== Homo sapiens A0A384NKJ3 (Epididymis secretory sperm binding protein) ==

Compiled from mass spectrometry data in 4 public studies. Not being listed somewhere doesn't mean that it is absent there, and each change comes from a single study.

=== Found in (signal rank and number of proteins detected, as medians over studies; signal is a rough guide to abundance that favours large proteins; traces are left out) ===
* AML cells  #2400 of 5700 (1 study)
* blood platelets  #2600 of 4100 (1 study)
* T24 cells  #3500 of 5700 (1 study)
* LM2 cells  #4600 of 7400 (1 study)